== Histone acetyltransferase type B catalytic subunit (hat-1), Caenorhabditis elegans [Q21484] ==

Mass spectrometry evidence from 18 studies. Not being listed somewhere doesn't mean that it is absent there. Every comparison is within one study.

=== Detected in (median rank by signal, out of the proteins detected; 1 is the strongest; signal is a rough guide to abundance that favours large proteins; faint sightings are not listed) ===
  embryo; rank 640 of 1900 (1 study)
  whole animal; rank 2000 of 4700 (4 studies, 1500 to 3000)
  whole organism; rank 2000 of 4500 (5 studies, 1300 to 2600)
  whole body; rank 2500 of 5100 (4 studies, 2200 to 3500)
  young adult; rank 2700 of 5200 (2 studies, 2200 to 3200)

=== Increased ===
  day 6 vs day 0, wild type — insoluble protein aggregates from Caenorhabditis elegans — 1.5× (n=3)
  ufd-3 mutant vs wild type — whole Caenorhabditis elegans worms — 2× (n=3)
  day 15 vs day 1 of adulthood, wild type — whole adult C. elegans worms — 2.5× (n=4)
  adult day 12 vs adult day 2, both control RNAi — whole adult Caenorhabditis elegans worms fed E. coli HT115 — 1.7× (n=5)
  200 µg/mL silica nanoparticles vs water mock control — whole 4-day-old adult Caenorhabditis elegans EG1285 unc-47p::GFP GABAergic reporter worms — 2× (n=6)
  cisplatin (300 ug/ml, 6 h) vs untreated, in sek-1 mutants — 1-day-old adult Caenorhabditis elegans sek-1 mutant worms — 1.9× (n=4)

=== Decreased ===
  daf-2(e1370) vs wild type, both at day 15 of adulthood — whole adult C. elegans worms — 1.9× (n=4)